# Homo sapiens TACC1 Transforming acidic coiled-coil-containing protein 1 (entries 1 to 229 of 688)

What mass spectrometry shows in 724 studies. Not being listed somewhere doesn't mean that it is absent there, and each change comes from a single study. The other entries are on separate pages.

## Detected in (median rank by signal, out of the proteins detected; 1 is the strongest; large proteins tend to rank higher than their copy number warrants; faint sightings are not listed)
  K029A cells: #210 of 6600 (1 study)
  iPSC-derived retinal pigment epithelium: #480 of 7600 (1 study)
  retinal pigment epithelium: #640 of 7100 (1 study)
  cardiac fibroblasts: #480 of 3900 (1 study)
  RC-K8 cells: #810 of 7800 (1 study)
  fibroblasts (Homo sapiens with Murine respirovirus): #780 of 7300 (1 study)
  MEL202 R625G-DEG cells: #930 of 7900 (1 study)
  trophoblast stem cells: #700 of 4400 (1 study)
  MRC-5 cells (Homo sapiens with Simian adenovirus Y25 with Severe acute respiratory syndrome coronavirus 2): #830 of 5900 (1 study)
  tonsil: #780 of 5000 (1 study)
  OPM-2 cells: #1000 of 8100 (1 study)
  soleus muscle: #850 of 5800 (1 study)
  LP-1 cells: #1100 of 8100 (1 study)
  1BR3-hTERT cells: #1100 of 7400 (1 study)
  ARPE-19 cells: #1100 of 8300 (1 study)
  JJN-3 cells: #1200 of 8400 (1 study)
  KBM-7 cells: #1200 of 7500 (1 study)
  fibroblasts (Homo sapiens with human cytomegalovirus): #1100 of 6600 (1 study)
  skin-derived mast cells: #890 of 4100 (1 study)
  OVCAR-8 cells: #1100 of 6300 (2 studies, 920 to 1400)
  nasal mucosa: #930 of 4000 (1 study)
  Huh7 cells (Homo sapiens with SARS coronavirus): #1200 of 6500 (1 study)
  BT-20 cells: #1300 of 8100 (1 study)
  451Lu cells: #950 of 4000 (1 study)
  Hep3B2.1-7 cells: #1200 of 6600 (1 study)
  1321N1 cells: #1600 of 11000 (1 study)
  SU.86.86 cells: #1400 of 7900 (1 study)
  NCI-H1568 cells: #1300 of 7200 (1 study)
  T-ALL cells: #1400 of 7500 (1 study)
  iPSC-derived microglia: #1100 of 4300 (2 studies)
  fibroblasts (Homo sapiens with Human betaherpesvirus 5): #1400 of 6900 (1 study)
  spleen: #960 of 3200 (1 study)
  MDA-MB-231-LM2 cells: #1300 of 5600 (1 study)
  HFFF-TERT fibroblasts (Homo sapiens with Human betaherpesvirus 5): #1400 of 7000 (2 studies, 1300 to 1600)
  A549 cells (Homo sapiens with Severe acute respiratory syndrome coronavirus 2): #1300 of 6000 (2 studies, 1100 to 1600)
  iPSC-derived astrocytes (Homo sapiens with JC polyomavirus): #1500 of 7600 (1 study)
  HFFF2 cells (Homo sapiens with Human betaherpesvirus 5): #1400 of 6800 (1 study)
  A549 cells (Homo sapiens with Simian adenovirus Y25 with Severe acute respiratory syndrome coronavirus 2): #1400 of 6400 (1 study)
  prefrontal cortex: #1600 of 8500 (1 study)
  LM2 cells: #1500 of 7400 (1 study)
  SNU-423 cells: #1400 of 6600 (1 study)
  valve interstitial cells: #1600 of 7600 (1 study)
  Hs 578T cells: #1300 of 5600 (2 studies, 1200 to 1500)
  vertebra bone marrow: #1300 of 5400 (1 study)
  BT-549 cells: #1500 of 7000 (3 studies, 1400 to 1700)
  Huh7 cells: #1600 of 7400 (9 studies, middle half 1500 to 2300)
  A-498 cells: #1600 of 7400 (1 study)
  N/TERT-1 keratinocytes: #1500 of 6900 (1 study)
  synovial membrane: #1500 of 7000 (1 study)
  U1 cells (Homo sapiens with Human immunodeficiency virus 1): #1500 of 6400 (1 study)
  LNCaP AI cells: #1500 of 6700 (1 study)
  motor cortex: #1000 of 3000 (1 study)
  pericytes (Homo sapiens with Severe acute respiratory syndrome coronavirus 2): #1500 of 6500 (1 study)
  pancreatic neuroendocrine neoplasm: #1600 of 7000 (1 study)
  lymphoma cell lines: #1800 of 9100 (1 study)
  Huh7 cells (Homo sapiens with MERS coronavirus): #1600 of 6900 (1 study)
  pericytes (Homo sapiens with Human immunodeficiency virus 1 with Severe acute respiratory syndrome coronavirus 2): #1600 of 6500 (1 study)
  blood platelets: #1100 of 3200 (3 studies, 970 to 1300)
  OCI-Ly1 cells: #1800 of 7900 (1 study)
  SK-BR-3 cells: #1500 of 5700 (2 studies, 1200 to 1800)
  dermal microvascular endothelial cells: #1600 of 6700 (2 studies, 1200 to 2100)
  SKOV3-IP1 cells: #1600 of 6300 (1 study)
  HFFF-TERT fibroblasts: #1700 of 6900 (2 studies, 780 to 2600)
  cultured breast cell line: #1700 of 6900 (1 study)
  NALM-6 cells: #1800 of 8100 (1 study)
  MCF7 and T47D cells: #1800 of 7400 (1 study)
  HFFF-TERT fibroblasts (Homo sapiens with Vaccinia virus): #1700 of 6900 (2 studies, 770 to 2700)
  NCI-H929 cells: #1900 of 8500 (1 study)
  SeAx cells: #1200 of 3500 (1 study)
  HFFF2 cells: #1700 of 6700 (1 study)
  SK-MEL-28 cells: #2200 of 11000 (1 study)
  skull bone marrow: #1400 of 4300 (1 study)
  head and neck squamous cell carcinoma tumor: #2000 of 9200 (1 study)
  pleura: #1600 of 5500 (1 study)
  pelvis bone marrow: #1600 of 5500 (1 study)
  PC-3 cells: #1800 of 6600 (8 studies, middle half 1500 to 2600)
  HaCaT cells (Homo sapiens with Human alphaherpesvirus 1): #1600 of 5800 (1 study)
  tumor: #1700 of 6200 (1 study)
  A549 cells (Homo sapiens with Human adenovirus C serotype 5): #1600 of 5600 (1 study)
  hTERT RPE-1 cells: #1800 of 7100 (3 studies, 1300 to 2500)
  HLE-B3 cells: #1500 of 4600 (1 study)
  platelets: #1300 of 3500 (4 studies, 1100 to 2100)
  synovial fibroblasts: #1400 of 4100 (2 studies, 700 to 2100)
  MOLT-4 cells: #1600 of 5600 (2 studies, 1200 to 2100)
  brain: #1600 of 5100 (3 studies, 1200 to 4100)
  U937 cells: #1700 of 6100 (4 studies, 1500 to 2000)
  Huh7 cells (Homo sapiens with Severe acute respiratory syndrome coronavirus 2): #1700 of 5900 (2 studies, 1600 to 1800)
  luminal progenitor cells: #1700 of 5800 (1 study)
  A549-hACE2 cells (Homo sapiens with Severe acute respiratory syndrome coronavirus 2): #1800 of 6700 (1 study)
  urothelial cells (Homo sapiens with BK polyomavirus): #2000 of 7500 (1 study)
  T24 cells: #1800 of 6100 (2 studies, 480 to 3000)
  urothelial cells: #2000 of 7500 (1 study)
  A549 cells: #1800 of 6400 (25 studies, middle half 1200 to 2300)
  MNT-1 cells: #1700 of 5800 (2 studies, 1400 to 2100)
  MRC-5 cells: #1600 of 4700 (2 studies, 940 to 2200)
  SK-OV-3 cells: #1400 of 3400 (4 studies, 430 to 3000)
  A549 cells (Homo sapiens with Influenza A virus): #2000 of 7100 (4 studies, 1000 to 2500)
  EA.hy926 cells: #2100 of 7900 (2 studies, 1800 to 2300)
  HCT-15 cells: #1800 of 5900 (2 studies, 970 to 2600)
  fibroblasts: #2000 of 7300 (3 studies, 790 to 2000)
  Flp-In T-REx 293 cells: #2100 of 8300 (1 study)
  Calu-3 cells (Homo sapiens with Severe acute respiratory syndrome coronavirus 2): #2000 of 7400 (3 studies, 1200 to 2400)
  A549-hACE2 cells: #2000 of 6700 (1 study)
  foreskin fibroblasts: #2000 of 7200 (1 study)
  HT-1080 cells: #2200 of 8500 (2 studies, 1200 to 3200)
  Calu-3 cells: #2100 of 7400 (2 studies, 1800 to 2400)
  CD8+ CAR-T cells: #1900 of 6400 (1 study)
  SNU-C5 cells (Homo sapiens with Escherichia coli): #2300 of 9100 (1 study)
  skeletal muscle fibers: #1300 of 2800 (2 studies, 1300 to 1400)
  SNU-C5 cells: #2200 of 8000 (1 study)
  MM.1S cells: #1900 of 5600 (8 studies, middle half 1300 to 2200)
  BJ-5ta cells: #2000 of 6400 (1 study)
  renal proximal tubular epithelial cells (Homo sapiens with BK polyomavirus): #2200 of 7500 (1 study)
  THP-1 macrophages (Homo sapiens with Vaccinia virus): #2100 of 7200 (1 study)
  Ishikawa cells: #2100 of 6800 (1 study)
  monocytes: #1600 of 3900 (1 study)
  articular chondrocytes: #2200 of 7200 (1 study)
  A549-ACE2 cells: #2000 of 6000 (2 studies, 1200 to 2700)
  HMC3 cells: #2300 of 8100 (2 studies, 1200 to 3400)
  placental villi: #1500 of 3200 (1 study)
  lung microvascular endothelial cells: #1700 of 4600 (1 study)
  UT-7 cells: #2000 of 5900 (1 study)
  LX-2 cells: #2200 of 7300 (2 studies, 1600 to 2800)
  granulosa cells: #1800 of 4600 (1 study)
  SD-1 cells: #2000 of 5700 (1 study)
  midbrain organoids: #2100 of 6300 (1 study)
  bone marrow plasma cells: #2000 of 5900 (1 study)
  kidney endothelial cells: #2400 of 8500 (1 study)
  pericytes: #2100 of 6500 (1 study)
  AC16 cells (Homo sapiens with Severe acute respiratory syndrome coronavirus 2): #1800 of 4400 (1 study)
  colon submucosa/wall: #1500 of 3000 (1 study)
  RCC4 cells: #2100 of 6300 (1 study)
  aortic endothelial cells: #2100 of 6100 (2 studies, 1400 to 2800)
  peripheral blood mononuclear cells: #2100 of 6100 (4 studies, 1200 to 2700)
  mesenchymal stem cells: #2200 of 6900 (2 studies, 1900 to 2600)
  cardiac endothelial cells: #2500 of 8400 (1 study)
  A1847 cells: #1800 of 4400 (1 study)
  lung endothelial cells: #2500 of 8500 (1 study)
  A549-ACE2 cells (Homo sapiens with Severe acute respiratory syndrome coronavirus 2): #2100 of 6000 (2 studies, 1300 to 3000)
  renal proximal tubular epithelial cells: #2400 of 7500 (1 study)
  induced hepatocytes: #2100 of 5900 (1 study)
  Kasumi-1 cells: #1900 of 5000 (2 studies, 1100 to 2800)
  AML cells: #2100 of 6000 (3 studies, 800 to 3500)
  GSC456 glioblastoma stem cells: #2300 of 7000 (1 study)
  placental villi (Homo sapiens with Zika virus): #1600 of 3200 (1 study)
  kidney tubular epithelial cells: #2600 of 9200 (1 study)
  Mono-Mac-6 cells: #2100 of 6000 (1 study)
  HEL92.1.7 cells: #2100 of 5800 (1 study)
  SKM-1 cells: #2200 of 6000 (1 study)
  T47D cells: #2100 of 5600 (5 studies, 1500 to 2400)
  SET-2 cells: #2200 of 5900 (1 study)
  cerebral cortex: #2100 of 5500 (4 studies, 1900 to 2500)
  HUVEC: #2400 of 7500 (4 studies, 1600 to 3000)
  THP-1 macrophages: #2000 of 4900 (7 studies, 1100 to 3100)
  skull: #1800 of 4200 (2 studies, 1500 to 2200)
  CD4+CCR6+ T cells: #2000 of 5000 (1 study)
  tumor pericytes: #2100 of 5600 (1 study)
  neuroepithelial stem cells: #1600 of 3200 (1 study)
  dorsolateral prefrontal cortex: #1500 of 2800 (1 study)
  HFFF-TERT fibroblasts (Homo sapiens with human cytomegalovirus): #2200 of 5800 (1 study)
  cholangiocytes: #2500 of 7500 (1 study)
  BeWo b30 cells: #1800 of 4000 (1 study)
  exocrine pancreas: #2200 of 5800 (2 studies, 2000 to 2400)
  coronary artery smooth muscle cells: #1800 of 4000 (1 study)
  OCI-AML3 cells: #2300 of 6000 (1 study)
  colon: #2000 of 4800 (3 studies, 1300 to 3400)
  HaCaT cells: #2700 of 8400 (3 studies, 1600 to 3000)
  MCF10A cells: #2500 of 7200 (5 studies, 1800 to 3400)
  ovarian clear cell carcinoma cells: #2300 of 6100 (1 study)
  gingival fibroblasts (Homo sapiens with Human alphaherpesvirus 1): #2100 of 5200 (1 study)
  OCI-AML2 cells: #2300 of 6100 (1 study)
  T2 cells: #2000 of 4700 (1 study)
  KG-1a cells: #2300 of 6000 (1 study)
  brain microvascular endothelial cells: #2100 of 4900 (5 studies, 1900 to 2200)
  PL-21 cells: #2300 of 5700 (1 study)
  brain endothelial cells: #2800 of 8500 (1 study)
  SW1990 cells: #2500 of 7000 (1 study)
  CD34+ hematopoietic stem/progenitor cells: #2500 of 7000 (1 study)
  pancreatic tumor: #2700 of 8200 (2 studies, 2300 to 3100)
  MM6 cells: #2300 of 5900 (1 study)
  prostate cancer cells: #2500 of 7100 (3 studies, 780 to 4800)
  liver endothelial cells: #2800 of 8400 (1 study)
  coronary artery endothelial cells: #2100 of 4800 (1 study)
  dermal lymphatic endothelial cells: #2100 of 4600 (1 study)
  MDA-MB-231 cells: #2100 of 5000 (28 studies, middle half 1300 to 2700)
  MD55A3 cells: #2700 of 7700 (1 study)
  vertebra: #2300 of 5700 (1 study)
  MFM223 and MDA-MB-231 cells: #2500 of 6900 (1 study)
  SCC13 cells: #2000 of 4400 (1 study)
  HEL cells: #2300 of 5500 (1 study)
  Merkel cell carcinoma xenograft tumor (Homo sapiens with Mus musculus): #3200 of 11000 (1 study)
  blood outgrowth endothelial cells: #2800 of 8300 (1 study)
  OCI-AML5 cells: #2400 of 5900 (1 study)
  Jurkat cells: #2600 of 6800 (11 studies, middle half 2300 to 3800)
  U251 cells: #2300 of 5400 (3 studies, 1700 to 3000)
  U-87 MG cells: #2800 of 7900 (2 studies, 2700 to 2900)
  WM239A cells: #2600 of 7200 (1 study)
  Caco-2 cells (Homo sapiens with Severe acute respiratory syndrome coronavirus 2): #2300 of 5200 (3 studies, 2000 to 2500)
  colon cancer cells: #2400 of 6100 (1 study)
  RPE1 cells: #2200 of 5100 (2 studies, 1700 to 2800)
  pancreatic islets: #2100 of 4700 (3 studies, 1800 to 2200)
  VL-17A cells: #2500 of 6100 (1 study)
  VCaP cells: #2500 of 6300 (2 studies, 2400 to 2600)
  hCMEC/D3 cells: #2300 of 5500 (2 studies, 2100 to 2600)
  CD4+ T cells: #2800 of 7700 (2 studies, 2300 to 3200)
  SUM159PT cells: #2400 of 5600 (5 studies, 1700 to 3300)
  glioblastoma stem cells: #1700 of 2900 (2 studies, 1300 to 2100)
  HFF-1 cells (Homo sapiens with Human betaherpesvirus 5): #2200 of 5100 (1 study)
  LS1034 cells: #2800 of 7900 (1 study)
  melanoma: #2700 of 7400 (2 studies, 2400 to 3100)
  EOL-1 cells: #2400 of 5900 (1 study)
  colon goblet cells: #2600 of 6800 (1 study)
  HL-60 cells: #2200 of 4800 (2 studies, 2100 to 2300)
  monocyte-derived macrophages: #2400 of 5800 (5 studies, 1500 to 3500)
  esophagus: #2500 of 5800 (3 studies, 1600 to 3400)
  AC16 cells: #2600 of 6500 (2 studies, 2200 to 3000)
  brainstem: #2000 of 4000 (1 study)
  memory T cells: #2400 of 5500 (1 study)
  lung tumor: #2500 of 5900 (2 studies, 1500 to 3500)
  breast cell lines: #1600 of 2300 (1 study)
  ME-1 cells: #2500 of 5800 (1 study)
  NB4 cells: #2500 of 6000 (1 study)
  TIG-3 cells: #2700 of 6700 (1 study)
  premotor cortex: #2000 of 3700 (1 study)
  perirhinal cortex: #2300 of 4900 (1 study)
  KM12L4a cells: #2500 of 5600 (1 study)
  pelvis: #2400 of 5400 (1 study)
  middle temporal gyrus: #1900 of 3200 (1 study)
  endothelial colony forming cells: #3000 of 8300 (1 study)